## Zfx (Zinc finger X-chromosomal protein), Mus musculus

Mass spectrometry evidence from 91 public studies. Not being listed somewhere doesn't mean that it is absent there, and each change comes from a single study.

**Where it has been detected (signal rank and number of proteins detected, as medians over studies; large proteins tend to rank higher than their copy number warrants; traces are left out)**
* intestinal crypts; rank 1200 of 4100 (1 study)
* E0771 cells; rank 1800 of 6000 (1 study)
* MH22a cells; rank 2400 of 6300 (1 study)
* thoracic aorta; rank 3100 of 7900 (1 study)
* Th17 cells; rank 2800 of 6000 (1 study)
* microglia; rank 3200 of 7200 (4 studies, 2900 to 5700)
* CD4+ T cells; rank 3400 of 7100 (6 studies, 2600 to 4300)
* ML-1 cells; rank 3400 of 7100 (1 study)
* blood progenitor cells; rank 3700 of 8300 (1 study)
* T cells; rank 3200 of 6100 (1 study)
* B cells; rank 3200 of 6000 (3 studies, 1700 to 4200)
* colon epithelium (Mus musculus with Citrobacter rodentium); rank 3300 of 6300 (1 study)
* glomerulus; rank 3300 of 6300 (3 studies, 2600 to 5600)
* lung; rank 3400 of 6300 (3 studies, 1900 to 5500)
* bone marrow-derived macrophages; rank 3300 of 6100 (3 studies, 3000 to 4900)
* CD8+ T cells; rank 3600 of 6900 (4 studies, 3500 to 4300)
* cerebellum; rank 3500 of 6400 (2 studies, 2800 to 4200)
* liver-recruited macrophages; rank 3000 of 4600 (1 study)
* liver; rank 3300 of 5600 (4 studies, 2000 to 4100)
* J774A.1 cells; rank 3400 of 5900 (1 study)
* GT1-7 cells; rank 2900 of 4200 (1 study)
* BMA3.1A7 cells; rank 3300 of 5500 (1 study)
* AML cells; rank 3400 of 5600 (1 study)
* embryonic stem cells; rank 3300 of 5200 (7 studies, 2300 to 4900)
* thymus; rank 4100 of 8000 (1 study)
* immortalized bone marrow-derived macrophages; rank 3500 of 5700 (2 studies, 2800 to 4300)
* Th2 cells; rank 4000 of 7200 (1 study)
* Hepa 1-6 cells; rank 3700 of 6100 (2 studies, 2100 to 5300)
* lymph node T cells; rank 4000 of 7000 (1 study)
* fibroblasts; rank 4300 of 7900 (1 study)
* spinal cord macrophages; rank 4400 of 8400 (1 study)
* IMG microglial cells; rank 4400 of 7700 (2 studies, 3700 to 5100)
* MutuDC cells; rank 4100 of 6400 (1 study)
* embryonic fibroblasts; rank 4400 of 7400 (2 studies, 4200 to 4600)
* glomeruli; rank 5200 of 9700 (1 study)
* C2C12 cells; rank 4500 of 7200 (1 study)
* RAW264.7 cells; rank 4200 of 6200 (1 study)
* bone marrow inflammatory monocytes; rank 4400 of 6700 (1 study)
* NSC-34 cells; rank 4300 of 6300 (1 study)
* pluripotent stem cells; rank 4600 of 7000 (1 study)
* N9 microglia; rank 4400 of 6300 (1 study)
* anterior presomitic mesoderm; rank 5100 of 7800 (1 study)
* kidney glomerulus; rank 5400 of 8800 (1 study)
* somites; rank 5100 of 7800 (1 study)
* posterior presomitic mesoderm; rank 5100 of 7800 (1 study)
* forebrain; rank 5100 of 7600 (1 study)
* primary neurons; rank 5700 of 9200 (1 study)
* brain; rank 6100 of 9900 (1 study)
* testis; rank 5700 of 8600 (1 study)
* hepatoma cells; rank 5900 of 8600 (1 study)
* kidney; rank 7000 of 11000 (1 study)

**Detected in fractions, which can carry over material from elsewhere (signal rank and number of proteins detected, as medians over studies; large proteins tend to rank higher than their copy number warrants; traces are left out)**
* embryonic stem cells, chromatin; rank 520 of 3500 (2 studies, 340 to 710)
* liver, pericentric heterochromatin; rank 620 of 2100 (1 study)
* embryonic stem cells, nucleus; rank 910 of 3100 (1 study)
* pluripotent stem cells, chromatin; rank 1600 of 5600 (1 study)

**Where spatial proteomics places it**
* nucleus; liver

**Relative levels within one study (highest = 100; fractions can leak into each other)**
* microglia 100, BV-2 cells 6, cultured microglia 3
* fractions of neural stem cells: nucleus 100, whole 9, cytosol 5

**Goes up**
* 2i + LIF medium vs serum + LIF medium — 46C mouse embryonic stem cells — 1.6x (n=2)
* early diplotene vs late pachytene spermatocytes — sorted male germ cells from mouse testis — 2.3x (n=3)

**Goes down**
* LPS + IL-4 stimulation vs naive — primary B cells from mouse lymph nodes, activated in culture — 2.3x (n=3)
* activated vs naive — primary B cells from mouse lymph nodes — 2.4x (n=3)
* LPS and IL-4 (24 h) vs naive — CD19+ B cells sorted from lymph nodes of adult C57BL/6 mice — 1.7x (n=3)
* anti-IgM (40 h) vs naive — B cells purified from lymph nodes of adult C57BL/6 mice — 2.2x (n=3)
* anti-IgM + anti-CD40 (40 h) vs naive — B cells purified from lymph nodes of adult C57BL/6 mice — 2x (n=3)
* anti-IgM + anti-CD40 + IL-4 (40 h) vs naive — B cells purified from lymph nodes of adult C57BL/6 mice — 1.6x (n=3)
* 4 weeks vs 1 week of age — brain of C57BL/6J mice — 1.7x (n=9)
* CD3/CD28 stimulation for 48 h vs not stimulated, Foxk1 knockout — CD8+ T cells from wild-type mice — 1.8x (n=4)
* serum/LIF steady state vs 2iL ground state — mouse E14Tg2a embryonic stem cells — 2.1x (n=3)
* epiblast-like stem cells (72 h) vs 2iL ground state — mouse E14Tg2a embryonic stem cells — 1.9x (n=3)
* 2iL to serum/LIF for 1 day vs 2iL — mouse E14Tg2a embryonic stem cells — 1.9x (n=3)
* 2iL to serum/LIF for 3 days vs 2iL — mouse E14Tg2a embryonic stem cells — 1.9x (n=3)
* 4 weeks vs 1 week of age — kidney of C57BL/6J mice — 2.3x (n=10)
* 32 °C vs 37 °C, both in 350 mOsm/l medium — quiescent primary lung fibroblasts from mice, grown to confluence in culture — 1.5x (n=2)
* osmotic stress (sucrose 450 mosm/L, 24 h) vs control medium, both mock transfected — mouse embryonic fibroblast (MEF) cells — 1.7x (n=5)
* Ndufs4 knockout vs non-targeting control — allograft tumors of mouse melanoma cells grown in C57BL/6 mice — 1.4x (n=4)
* beta-cell Vps41 knockout vs floxed control — pancreatic islets of female mice — 2.6x (n=3)
* 24 h 2D culture of primary hepatocytes vs whole liver — primary hepatocytes isolated from liver of adult male C57BL/6NTac mice and 2D-cultured vs liver of adult male C57BL/6NTac mice — 2.2x (n=8)

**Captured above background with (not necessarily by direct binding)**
* Klf2 pull-down vs control pull-down — nuclear extracts of mouse embryonic stem cells incubated with beads — 6.4x (n=2, technical repeats)
* TAF3 reader-BASU pull-down vs nuclear BASU alone — streptavidin pull-downs of nuclear lysates from mouse embryonic stem cells expressing BASU-tagged constructs — 2.6x (n=4)
* PROX1 pull-down vs IgG control, with benzonase — benzonase-treated chromatin immunoprecipitates from formaldehyde-crosslinked liver of C57BL/6N mice — quantified only in PROX1 (n=4)
* Flag-EZH1 pull-down vs untagged control — anti-FLAG pull-downs from testis nuclear extracts of adult mice — quantified only in EZH1-Flag (n=3)

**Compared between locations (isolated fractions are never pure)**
* nucleus vs whole cell input — mouse neural stem cells — 10x higher (n=4)
* nucleus vs cytosol — mouse neural stem cells — 21x higher (n=4)